## NONO (Non-POU domain containing octamer binding), Canis lupus

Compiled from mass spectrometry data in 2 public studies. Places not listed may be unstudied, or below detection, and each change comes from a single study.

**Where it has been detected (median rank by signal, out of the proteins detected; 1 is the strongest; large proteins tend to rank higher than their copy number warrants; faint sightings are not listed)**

* mammary tumor  #180 of 2000 (1 study)

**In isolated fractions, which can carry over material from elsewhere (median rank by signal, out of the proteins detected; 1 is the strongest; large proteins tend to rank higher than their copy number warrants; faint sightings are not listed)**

* jejunum, mucus  #720 of 3500 (1 study)
* duodenum, mucus  #800 of 3300 (1 study)
* distal colon, mucus  #900 of 3600 (1 study)